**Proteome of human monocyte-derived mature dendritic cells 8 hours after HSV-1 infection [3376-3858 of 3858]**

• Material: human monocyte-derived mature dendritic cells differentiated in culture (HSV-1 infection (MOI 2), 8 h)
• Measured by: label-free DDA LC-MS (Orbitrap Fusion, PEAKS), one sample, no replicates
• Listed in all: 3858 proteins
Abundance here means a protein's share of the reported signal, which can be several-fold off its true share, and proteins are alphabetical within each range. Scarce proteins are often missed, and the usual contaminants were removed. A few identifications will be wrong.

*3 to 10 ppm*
• ACAD8 (Isobutyryl-CoA dehydrogenase, mitochondrial)
• ACAP1 (Arf-GAP with coiled-coil, ANK repeat and PH domain-containing protein 1)
• ACSF3 (Malonate--CoA ligase ACSF3, mitochondrial)
• AFMID (Kynurenine formamidase)
• AGL (Glycogen debranching enzyme)
• AGO1 (Protein argonaute-1)
• ALDH1A1 (Aldehyde dehydrogenase 1A1)
• AMPD3 (AMP deaminase 3)
• AP5M1 (AP-5 complex subunit mu-1)
• AP5S1 (AP-5 complex subunit sigma-1)
• ARAP2 (Arf-GAP with Rho-GAP domain, ANK repeat and PH domain-containing protein 2)
• ARFRP1 (ADP-ribosylation factor-related protein 1)
• ARHGAP12 (ARHGAP12 protein)
• ARHGAP9 (Rho GTPase-activating protein 9)
• ARIH2 (E3 ubiquitin-protein ligase ARIH2)
• ARL6IP4 (ADP-ribosylation factor-like protein 6-interacting protein 4)
• ARMC10 (Armadillo repeat-containing protein 10)
• ARMC6 (Armadillo repeat-containing protein 6)
• ARMCX3 (Armadillo repeat-containing X-linked protein 3)
• ATP13A3 (Polyamine-transporting ATPase 13A3)
• ATP2C1 (Calcium-transporting ATPase type 2C member 1)
• BCAT1 (Branched-chain-amino-acid aminotransferase, cytosolic)
• BCCIP (BRCA2 and CDKN1A-interacting protein)
• BCKDHA (2-oxoisovalerate dehydrogenase subunit alpha, mitochondrial)
• BCL2L13 (Bcl-2-like protein 13)
• BDH1 (D-beta-hydroxybutyrate dehydrogenase, mitochondrial)
• BIVM-ERCC5 (BIVM-ERCC5 readthrough)
• BMP2K (BMP-2-inducible protein kinase)
• BNIP2 (BCL2/adenovirus E1B 19 kDa protein-interacting protein 2)
• BOD1L1 (Biorientation of chromosomes in cell division protein 1-like 1)
• BORCS5 (BLOC-1-related complex subunit 5)
• BORCS7-ASMT (BORCS7-ASMT readthrough (NMD candidate))
• BTAF1 (TATA-binding protein-associated factor 172)
• C18orf8 (Regulator of MON1-CCZ1)
• C1orf122 (Uncharacterized protein C1orf122)
• CACUL1 (CDK2-associated and cullin domain-containing protein 1)
• CASP10 (Caspase-10)
• CASP6 (Caspase-6)
• CD82 (CD82 antigen)
• CDK9 (Cyclin-dependent kinase 9)
• CDKN1B (Cyclin-dependent kinase inhibitor 1B)
• CECR1 (Adenosine deaminase CECR1)
• CEP170 (Centrosomal protein of 170 kDa)
• CETN2 (Centrin-2)
• CFP (Properdin)
• CHCHD4 (Mitochondrial intermembrane space import and assembly protein 40)
• CLEC16A (Protein CLEC16A)
• CNOT10 (CCR4-NOT transcription complex subunit 10)
• CNOT4 (CCR4-NOT transcription complex subunit 4)
• COG1 (Conserved oligomeric Golgi complex subunit 1)
• COG2 (Conserved oligomeric Golgi complex subunit 2)
• COG6 (Conserved oligomeric Golgi complex subunit 6)
• COLEC12 (Collectin-12)
• COMMD5 (COMM domain-containing protein 5)
• CRLF2 (Cytokine receptor-like factor 2)
• CTBS (Di-N-acetylchitobiase)
• CTDP1 (RNA polymerase II subunit A C-terminal domain phosphatase)
• CTNNBL1 (Beta-catenin-like protein 1)
• CTTNBP2NL (CTTNBP2 N-terminal-like protein)
• DAP3 (Small ribosomal subunit protein mS29)
• DCAF6 (DDB1- and CUL4-associated factor 6)
• DDB2 (DNA damage-binding protein 2)
• DDX24 (ATP-dependent RNA helicase DDX24)
• DDX58 (Probable ATP-dependent RNA helicase DDX58)
• DENND1B (DENN domain-containing protein 1B)
• DHRS1 (Dehydrogenase/reductase SDR family member 1)
• DHX8 (ATP-dependent RNA helicase DHX8)
• DIP2B (Disco-interacting protein 2 homolog B)
• DNAJC1 (DnaJ homolog subfamily C member 1)
• DNAJC9 (DnaJ homolog subfamily C member 9)
• DNTTIP1 (Deoxynucleotidyltransferase terminal-interacting protein 1)
• DOCK7 (Dedicator of cytokinesis protein 7)
• DOK3 (Docking protein 3)
• EFL1 (Elongation factor-like GTPase 1)
• EIF2B4 (Translation initiation factor eIF-2B subunit delta)
• EIF4E2 (Eukaryotic translation initiation factor 4E type 2)
• EMC7 (Endoplasmic reticulum membrane protein complex subunit 7)
• ENO2 (Gamma-enolase)
• ERC1 (ELKS/Rab6-interacting/CAST family member 1)
• EXOC5 (Exocyst complex component 5)
• EXOSC1 (Exosome complex component CSL4)
• EXOSC3 (Exosome complex component RRP40)
• FAM117A (Protein FAM117A)
• FAM177A1 (Protein FAM177A1)
• FAM219B (Protein FAM219B)
• FARP2 (FERM, ARHGEF and pleckstrin domain-containing protein 2)
• FBLL1 (RNA 2'-O-methyltransferase FBLL1)
• FIG4 (Polyphosphoinositide phosphatase)
• FMR1 (Fragile X mental retardation 1 isoform CRA_e)
• FNDC3A (Fibronectin type-III domain-containing protein 3A)
• FOXO3 (Forkhead box protein O3)
• FSD1L (FSD1-like protein)
• GALNT12 (Polypeptide N-acetylgalactosaminyltransferase 12)
• GAPVD1 (GTPase-activating protein and VPS9 domain-containing protein 1)
• GCC1 (GRIP and coiled-coil domain-containing protein 1)
• GEMIN5 (Gem-associated protein 5)
• GOLGB1 (Golgin subfamily B member 1)
• GPAA1 (GPI-anchor transamidase component GPAA1)
• GTF2B (Transcription initiation factor IIB)
• GTF3C5 (General transcription factor 3C polypeptide 5)
• HDAC3 (Histone deacetylase 3)
• HSPA6 (Heat shock 70 kDa protein 6)
• HYCC1 (Hyccin)
• ICOSLG (ICOS ligand)
• IFIT3 (Interferon-induced protein with tetratricopeptide repeats 3)
• IK (Protein Red)
• IPO11 (Importin-11)
• IQSEC2 (IQ motif and SEC7 domain-containing protein 2)
• IRF9 (Interferon regulatory factor 9)
• ITCH (E3 ubiquitin-protein ligase Itchy homolog)
• KBTBD11 (Kelch repeat and BTB domain-containing protein 11)
• KDM2B (Lysine-specific demethylase 2B)
• KHNYN (Protein KHNYN)
• KIAA2013 (Uncharacterized protein KIAA2013)
• KIF1C (Kinesin-like protein KIF1C)
• KIF3B (Kinesin-like protein KIF3B)
• KLC2 (Kinesin light chain 2)
• KLC4 (Kinesin light chain 4)
• KRI1 (Protein KRI1 homolog)
• LAIR1 (Leukocyte-associated immunoglobulin-like receptor 1)
• LARP4 (La-related protein 4)
• LARS2 (Probable leucine--tRNA ligase mitochondrial)
• LAT2 (Linker for activation of T-cells family member 2)
• LCMT1 (Leucine carboxyl methyltransferase 1)
• LCP2 (Lymphocyte cytosolic protein 2)
• LILRA6 (Leukocyte immunoglobulin-like receptor subfamily A member 6)
• LMAN2L (VIP36-like protein)
• LRBA (Lipopolysaccharide-responsive and beige-like anchor protein)
• LRMP (Lymphoid-restricted membrane protein)
• LRRC40 (Leucine-rich repeat-containing protein 40)
• LSM8 (LSM8 homolog U6 small nuclear RNA associated (S. cerevisiae) isoform CRA_a)
• LYPLAL1 (Lysophospholipase-like protein 1)
• MAOB (Amine oxidase [flavin-containing] B)
• MATK (Tyrosine-protein kinase)
• MOCOS (Molybdenum cofactor sulfurase)
• MON2 (Protein MON2 homolog)
• MRPL19 (Large ribosomal subunit protein bL19m)
• MRPL44 (Large ribosomal subunit protein mL44)
• MRPL9 (Large ribosomal subunit protein bL9m)
• MSH2 (DNA mismatch repair protein Msh2)
• MT-ND4 (NADH-ubiquinone oxidoreductase chain 4)
• MX1 (Interferon-induced GTP-binding protein Mx1)
• MYH11 (Myosin-11)
• NAA25 (N-alpha-acetyltransferase 25, NatB auxiliary subunit)
• NACA4P (Putative nascent polypeptide-associated complex subunit alpha-like protein)
• NCOR2 (Nuclear receptor corepressor 2)
• NISCH (Nischarin)
• NMD3 (60S ribosomal export protein NMD3)
• NRBF2 (Nuclear receptor-binding factor 2)
• NTAN1 (Protein N-terminal asparagine amidohydrolase)
• NUDT9 (ADP-ribose pyrophosphatase, mitochondrial)
• NUP188 (Nucleoporin NUP188)
• NUP35 (Nucleoporin NUP35)
• OXR1 (Oxidation resistance protein 1)
• PAF1 (RNA polymerase II-associated factor 1 homolog)
• PANK2 (Pantothenate kinase 2, mitochondrial)
• PAPOLA (Poly(A) polymerase alpha)
• PATL1 (Protein PAT1 homolog 1)
• PAXBP1 (PAX3- and PAX7-binding protein 1)
• PCCA (Propionyl-CoA carboxylase alpha chain, mitochondrial)
• PCCB (Propionyl-CoA carboxylase beta chain mitochondrial)
• PDE4A (3',5'-cyclic-AMP phosphodiesterase 4A)
• PHRF1 (PHD and RING finger domain-containing protein 1)
• PIK3CG (Phosphatidylinositol 4,5-bisphosphate 3-kinase catalytic subunit gamma isoform)
• PIPSL (Putative PIP5K1A and PSMD4-like protein)
• PLD2 (Phospholipase D2)
• PLGRKT (Plasminogen receptor (KT))
• PNPT1 (Polyribonucleotide nucleotidyltransferase 1, mitochondrial)
• PPFIA1 (Liprin-alpha-1)
• PPIL3 (Peptidyl-prolyl cis-trans isomerase)
• PPIL4 (Peptidyl-prolyl cis-trans isomerase-like 4)
• PPP3CA (Protein phosphatase 3 catalytic subunit alpha)
• PRKAR2B (cAMP-dependent protein kinase type II-beta regulatory subunit)
• PRPF38B (Pre-mRNA-splicing factor 38B)
• PSME4 (Proteasome activator complex subunit 4)
• PTCD3 (Small ribosomal subunit protein mS39)
• PTGR2 (Prostaglandin reductase 2)
• PUS1 (tRNA pseudouridine synthase)
• PYGM (Glycogen phosphorylase, muscle form)
• RAB23 (Ras-related protein Rab-23)
• RAB44 (Ras-related protein Rab-44)
• RAPGEF6 (Rap guanine nucleotide exchange factor 6)
• RASA2 (Ras GTPase-activating protein 2)
• RB1 (Retinoblastoma-associated protein)
• RBM33 (RNA-binding protein 33)
• RBM5 (RNA-binding protein 5)
• RBM7 (RNA binding motif protein 7 isoform CRA_c)
• RNF14 (E3 ubiquitin-protein ligase RNF14)
• RNF40 (E3 ubiquitin-protein ligase BRE1B)
• RSRC2 (Arginine/serine-rich coiled-coil protein 2)
• RUNX1 (Runt-related transcription factor 1)
• RUNX3 (Runt-related transcription factor 3)
• SCFD2 (Sec1 family domain-containing protein 2)
• SCO2 (Protein SCO2 homolog, mitochondrial)
• SCYL2 (SCY1-like protein 2)
• SELENOO (Selenoprotein O)
• SH3BP5L (SH3 domain-binding protein 5-like)
• SH3PXD2A (SH3 and PX domain-containing protein 2A)
• SHMT1 (Serine hydroxymethyltransferase, cytosolic)
• SIRT2 (NAD-dependent protein deacetylase sirtuin-2)
• SLC1A5 (Neutral amino acid transporter B(0))
• SLC25A40 (Mitochondrial glutathione transporter SLC25A40)
• SLTM (SAFB-like transcription modulator)
• SMCR8 (Guanine nucleotide exchange protein SMCR8)
• SNX17 (Sorting nexin-17)
• SOCS2 (Suppressor of cytokine signaling 2)
• SP100 (Nuclear autoantigen Sp-100)
• SPAG7 (Sperm-associated antigen 7)
• SPAST (Spastin)
• SPECC1L (Cytospin-A)
• SPEN (Msx2-interacting protein)
• SRR (Serine racemase)
• ST14 (Suppressor of tumorigenicity 14 protein)
• STAG1 (Cohesin subunit SA-1)
• STK11IP (Serine/threonine-protein kinase 11-interacting protein)
• STK3 (Serine/threonine-protein kinase 3)
• STX16 (Syntaxin-16)
• SYNE3 (Nesprin-3)
• SYNJ2BP (Synaptojanin-2-binding protein)
• TAB1 (TGF-beta-activated kinase 1 and MAP3K7-binding protein 1)
• TBC1D24 (TBC1 domain family member 24)
• TBCC (Tubulin-specific chaperone C)
• TERF2 (Telomeric repeat-binding factor 2)
• THBS1 (Thrombospondin-1)
• TIMM10B (Mitochondrial import inner membrane translocase subunit Tim10 B)
• TIMM17B (Mitochondrial import inner membrane translocase subunit Tim17-B)
• TJAP1 (Tight junction-associated protein 1)
• TNFAIP3 (Tumor necrosis factor alpha-induced protein 3)
• TNFAIP8L2 (Tumor necrosis factor alpha-induced protein 8-like protein 2)
• TNIK (TRAF2 and NCK-interacting protein kinase)
• TNRC11 (Mediator of RNA polymerase II transcription subunit 12)
• TPCN1 (Two pore calcium channel protein 1)
• TPRN (Taperin)
• TRAPPC6B (Trafficking protein particle complex subunit 6B)
• TRAPPC9 (Trafficking protein particle complex subunit 9)
• TRIO (Triple functional domain protein)
• TRM2 (Tripartite terminase subunit 2) from Human herpesvirus 1
• TRNT1 (CCA tRNA nucleotidyltransferase 1, mitochondrial)
• TXNL4A (Thioredoxin-like protein 4A)
• UAP1 (UDP-N-acetylhexosamine pyrophosphorylase)
• UBE2E1 (Ubiquitin-conjugating enzyme E2 E1)
• UBE2J1 (Ubiquitin-conjugating enzyme E2 J1)
• UBE2S (Ubiquitin-conjugating enzyme E2 S)
• UBXN6 (UBX domain-containing protein 6)
• UFSP2 (Ufm1-specific protease 2)
• UNC13D (Protein unc-13 homolog D)
• USP19 (Ubiquitin carboxyl-terminal hydrolase 19)
• VPS50 (Syndetin)
• VPS8 (Vacuolar protein sorting-associated protein 8 homolog)
• WASHC2A (WASH complex subunit 2A)
• WDR13 (WD repeat-containing protein 13)
• WDR45B (WD repeat domain phosphoinositide-interacting protein 3)
• WDR91 (WD repeat-containing protein 91)
• WHAMM (WASP homolog-associated protein with actin, membranes and microtubules)
• YME1L1 (ATP-dependent zinc metalloprotease YME1L1)
• YTHDF1 (YTH domain-containing family protein 1)
• ZER1 (Protein zer-1 homolog)
• ZNF638 (Zinc finger protein 638)
• ZNF865 (Zinc finger protein 865)

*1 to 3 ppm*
• A0A1B0GVI7 (Aryl hydrocarbon receptor)
• ABCB8 (Mitochondrial potassium channel ATP-binding subunit)
• ABI3 (ABI gene family member 3)
• ADCY7 (Adenylate cyclase type 7)
• AGTPBP1 (Cytosolic carboxypeptidase 1)
• AHNAK2 (Protein AHNAK2)
• AP3B2 (AP-3 complex subunit beta-2)
• AP4B1 (AP complex subunit beta)
• AP4E1 (AP-4 complex subunit epsilon-1)
• AQR (RNA helicase aquarius)
• ARHGEF18 (Rho guanine nucleotide exchange factor 18)
• ARNT (Aryl hydrocarbon receptor nuclear translocator)
• BAG4 (BAG family molecular chaperone regulator 4)
• BCAP29 (B-cell receptor-associated protein 29)
• BRAT1 (Integrator complex assembly factor BRAT1)
• BRD3 (Bromodomain-containing protein 3)
• C19orf25 (UPF0449 protein C19orf25)
• C2CD2L (Phospholipid transfer protein C2CD2L)
• C4A (Complement C4-A)
• CAB39L (Calcium-binding protein 39-like)
• CBFB (Core-binding factor subunit beta)
• CC2D1A (Coiled-coil and C2 domain-containing protein 1A)
• CDK17 (Cyclin-dependent kinase 17)
• CEP350 (Centrosome-associated protein 350)
• CFLAR (CASP8 and FADD-like apoptosis regulator)
• CHST7 (Carbohydrate sulfotransferase 7)
• CNOT11 (CCR4-NOT transcription complex subunit 11)
• CPSF2 (Cleavage and polyadenylation specificity factor subunit 2)
• CSNK1G3 (Casein kinase I isoform gamma-3)
• CWC22 (Pre-mRNA-splicing factor CWC22 homolog)
• DAPK1 (Death-associated protein kinase 1)
• DCAF7 (DDB1- and CUL4-associated factor 7)
• DENND1A (DENN domain-containing protein 1A)
• DGKQ (Diacylglycerol kinase)
• DHX16 (Pre-mRNA-splicing factor ATP-dependent RNA helicase DHX16)
• DHX29 (ATP-dependent RNA helicase DHX29)
• DMXL1 (DmX-like protein 1)
• ECE1 (Endothelin-converting enzyme 1)
• ECI2 (Enoyl-CoA delta isomerase 2)
• ELF1 (ETS-related transcription factor Elf-1)
• ELP1 (Elongator complex protein 1)
• ELP2 (Elongator complex protein 2)
• ERI3 (ERI1 exoribonuclease 3)
• EXOC6 (Exocyst complex component 6)
• EXOSC4 (Exosome complex component RRP41)
• EXOSC5 (Exosome complex component RRP46)
• FNTB (Protein farnesyltransferase subunit beta)
• FOCAD (Focadhesin)
• FPGT (Fucose-1-phosphate guanylyltransferase)
• GATM (Glycine amidinotransferase, mitochondrial)
• GBA2 (Non-lysosomal glucosylceramidase)
• GFER (FAD-linked sulfhydryl oxidase ALR)
• GNPAT (Dihydroxyacetone phosphate acyltransferase)
• GPALPP1 (GPALPP motifs-containing protein 1)
• GPKOW (G-patch domain and KOW motifs-containing protein)
• GTF3C1 (General transcription factor 3C polypeptide 1)
• HDDC2 (5'-deoxynucleotidase HDDC2)
• HSH2D (Hematopoietic SH2 domain-containing protein)
• HSPA14 (Heat shock 70 kDa protein 14)
• IGSF3 (Immunoglobulin superfamily member 3)
• INPP5B (Type II inositol 1,4,5-trisphosphate 5-phosphatase)
• INTS12 (Integrator complex subunit 12)
• IPO4 (Importin-4)
• IPO8 (Importin-8)
• IREB2 (Iron-responsive element-binding protein 2)
• ITPKB (Inositol-trisphosphate 3-kinase B)
• ITPRIP (Inositol 1,4,5-trisphosphate receptor-interacting protein)
• ITSN1 (Intersectin-1)
• JAML (Junctional adhesion molecule-like)
• JUP (Junction plakoglobin)
• KASH5 (Protein KASH5)
• KCNQ1 (Potassium voltage-gated channel subfamily KQT member 1)
• KIAA0430 (Meiosis arrest female protein 1)
• LIG4 (DNA ligase)
• LOC127814297 (RNA-binding protein 27)
• LRCH1 (Leucine-rich repeat and calponin homology domain-containing protein 1)
• MAN1B1 (Endoplasmic reticulum mannosyl-oligosaccharide 1,2-alpha-mannosidase)
• MAP3K1 (Mitogen-activated protein kinase kinase kinase 1)
• MBD2 (Methyl-CpG-binding domain protein 2)
• MED1 (Mediator of RNA polymerase II transcription subunit 1)
• MED13 (Mediator of RNA polymerase II transcription subunit 13)
• MFAP1 (Microfibrillar-associated protein 1)
• MKL1 (MKL/myocardin-like protein 1)
• MLKL (Mixed lineage kinase domain-like protein)
• MOV10 (Mov10 Moloney leukemia virus 10 homolog (Mouse) isoform CRA_a)
• MRPL1 (Large ribosomal subunit protein uL1m)
• MRPL3 (39S ribosomal protein L3 mitochondrial)
• MYBBP1A (Myb-binding protein 1A)
• MYCBP2 (E3 ubiquitin-protein ligase MYCBP2)
• NAGLU (Alpha-N-acetylglucosaminidase)
• NBN (Nibrin)
• NCOA7 (Nuclear receptor coactivator 7)
• NEDD1 (Protein NEDD1)
• NEDD8 (Ubiquitin-like protein NEDD8)
• NFX1 (Transcriptional repressor NF-X1)
• NOL6 (Nucleolar protein 6)
• NUB1 (NEDD8 ultimate buster 1)
• OCRL (Inositol polyphosphate 5-phosphatase OCRL)
• OSBPL1A (Oxysterol-binding protein-related protein 1)
• OSBPL2 (Oxysterol-binding protein-related protein 2)
• P2RX4 (P2X purinoceptor 4)
• PAPD5 (Non-canonical poly(A) RNA polymerase PAPD5)
• PARP1 (Poly [ADP-ribose] polymerase 1)
• PCIF1 (mRNA (2'-O-methyladenosine-N(6)-)-methyltransferase)
• PCLO (Protein piccolo)
• PELO (Protein pelota homolog)
• PHACTR2 (Phosphatase and actin regulator)
• PHF3 (PHD finger protein 3)
• PIK3CB (Phosphatidylinositol 4,5-bisphosphate 3-kinase catalytic subunit beta isoform)
• PIKFYVE (1-phosphatidylinositol 3-phosphate 5-kinase)
• PIP4K2B (Phosphatidylinositol 5-phosphate 4-kinase type-2 beta)
• PIP4P1 (Type 1 phosphatidylinositol 4,5-bisphosphate 4-phosphatase)
• PLCL2 (Inactive phospholipase C-like protein 2)
• POLDIP2 (Polymerase delta-interacting protein 2)
• POLR2I (DNA-directed RNA polymerase II subunit RPB9)
• POP1 (Ribonucleases P/MRP protein subunit POP1)
• PPP1R10 (Serine/threonine-protein phosphatase 1 regulatory subunit 10)
• PPWD1 (Peptidylprolyl isomerase domain and WD repeat-containing protein 1)
• PRMT9 (Protein arginine N-methyltransferase 9)
• PRPF39 (Pre-mRNA-processing factor 39)
• PTDSS1 (Phosphatidylserine synthase 1)
• PTP4A1 (Protein tyrosine phosphatase type IVA 1)
• RALBP1 (RalA-binding protein 1)
• RALGAPA1 (Ral GTPase-activating protein subunit alpha-1)
• RETREG2 (Reticulophagy regulator 2)
• RHBDD1 (Rhomboid-related protein 4)
• SAMD9 (Sterile alpha motif domain-containing protein 9)
• SCRN3 (Secernin-3)
• SCYL3 (Protein-associating with the carboxyl-terminal domain of ezrin)
• SDE2 (Splicing regulator SDE2)
• SEMA4C (Semaphorin-4C)
• SEPSECS (O-phosphoseryl-tRNA(Sec) selenium transferase)
• SIK2 (Serine/threonine-protein kinase SIK2)
• SIL1 (Nucleotide exchange factor SIL1)
• SLC25A19 (Mitochondrial thiamine pyrophosphate carrier)
• SLC2A1 (Solute carrier family 2, facilitated glucose transporter member 1)
• SLC38A10 (Solute carrier family 38 member 10)
• SLC4A1AP (Kanadaptin)
• SNX30 (Sorting nexin-30)
• SOWAHC (Ankyrin repeat domain-containing protein SOWAHC)
• SRA1 (Steroid receptor RNA activator 1)
• SRPK1 (SRSF protein kinase 1)
• STRADA (STE20-related kinase adapter protein alpha)
• STXBP1 (Syntaxin-binding protein 1)
• TAF4 (Transcription initiation factor TFIID subunit 4)
• TANGO2 (Transport and Golgi organization protein 2 homolog)
• TCOF1 (Treacle protein)
• TEPSIN (AP-4 complex accessory subunit Tepsin)
• TMEM245 (Transmembrane protein 245)
• TMEM87B (Transmembrane protein 87B)
• TOMM22 (Mitochondrial import receptor subunit TOM22 homolog)
• TOX4 (TOX high mobility group box family member 4)
• TRAF3IP3 (TRAF3-interacting JNK-activating modulator)
• TRAM1 (Translocating chain-associated membrane protein 1)
• TRIM26 (Tripartite motif-containing protein 26)
• TSC2 (Tuberin)
• TTC39A (HCG40295 isoform CRA_d)
• UPF3B (Regulator of nonsense transcripts 3B)
• VRK2 (Serine/threonine-protein kinase VRK2)
• VWA5A (von Willebrand factor A domain-containing protein 5A)
• WAC (WW domain-containing adapter protein with coiled-coil)
• WDR45 (WD repeat domain phosphoinositide-interacting protein 4)
• WDR81 (WD repeat-containing protein 81)
• XAB2 (Pre-mRNA-splicing factor SYF1)
• YPEL5 (Protein yippee-like 5)

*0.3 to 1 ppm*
• ANKRD27 (Ankyrin repeat domain-containing protein 27)
• ARHGEF17 (Rho guanine nucleotide exchange factor 17)
• ASNS (Asparagine synthetase [glutamine-hydrolyzing])
• B4GALT1 (Beta-1,4-galactosyltransferase 1)
• CCDC28B (Coiled-coil domain-containing protein 28B)
• CPNE8 (Copine-8)
• CSTF2T (Cleavage stimulation factor subunit 2 tau variant)
• DCAF1 (DDB1- and CUL4-associated factor 1)
• DDX47 (Probable ATP-dependent RNA helicase DDX47)
• DHX36 (ATP-dependent DNA/RNA helicase DHX36)
• EIF4G3 (Eukaryotic translation initiation factor 4 gamma 3)
• EP400 (E1A-binding protein p400)
• EPG5 (Ectopic P granules protein 5 homolog)
• ERBIN (Erbin)
• GCSAM (Germinal center-associated-signaling and motility protein)
• GLOD4 (Glyoxalase domain-containing protein 4)
• GSDME (Gasdermin-E)
• HDHD3 (Haloacid dehalogenase-like hydrolase domain-containing protein 3)
• HERC1 (Probable E3 ubiquitin-protein ligase HERC1)
• INTS4 (Integrator complex subunit 4)
• IPO13 (Importin-13)
• JAK1 (Tyrosine-protein kinase JAK1)
• JAK3 (Tyrosine-protein kinase JAK3)
• KDM2A (Lysine-specific demethylase 2A)
• KIF21A (Kinesin-like protein KIF21A)
• KLF13 (Krueppel-like factor 13)
• MAP4K2 (Mitogen-activated protein kinase kinase kinase kinase 2)
• MBD1 (Methyl-CpG-binding domain protein 1)
• MED4 (Mediator of RNA polymerase II transcription subunit 4)
• METTL1 (tRNA (guanine-N(7)-)-methyltransferase)
• MTHFD1L (Monofunctional C1-tetrahydrofolate synthase, mitochondrial)
• NAA16 (N-alpha-acetyltransferase 16, NatA auxiliary subunit)
• NUDCD3 (NudC domain-containing protein 3)
• PI4K2B (Phosphatidylinositol 4-kinase type 2-beta)
• POTEI (POTE ankyrin domain family member I)
• RASAL2 (Ras GTPase-activating protein nGAP)
• RFXAP (Regulatory factor X-associated protein)
• RIMOC1 (RAB7A-interacting MON1-CCZ1 complex subunit 1)
• SECISBP2L (Selenocysteine insertion sequence-binding protein 2-like)
• SLC12A6 (Solute carrier family 12 member 6)
• SMG1 (Serine/threonine-protein kinase SMG1)
• SOS1 (Son of sevenless homolog 1)
• TCEB3 (Elongin-A)
• TNRC6B (Trinucleotide repeat-containing gene 6B protein)
• UNC79 (Protein unc-79 homolog)
• WASH3P (Putative WAS protein family homolog 3)
• YTHDC2 (3'-5' RNA helicase YTHDC2)
• ZFAND5 (AN1-type zinc finger protein 5)

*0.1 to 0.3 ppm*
• CLUH (Clustered mitochondria protein homolog)
• EDC3 (Enhancer of mRNA-decapping protein 3)
• HEATR6 (HEAT repeat-containing protein 6)
• MPRIP (Myosin phosphatase Rho-interacting protein)
• MRPL4 (39S ribosomal protein L4 mitochondrial)
• NAAA (N-acylethanolamine-hydrolyzing acid amidase)
• OAS2 (2'-5'-oligoadenylate synthase 2)
• PLCB1 (Phosphoinositide phospholipase C)
• TSSC4 (Protein TSSC4)

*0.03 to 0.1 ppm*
• DENND4C (DENN domain-containing protein 4C)
• SOX3 (Transcription factor SOX-3)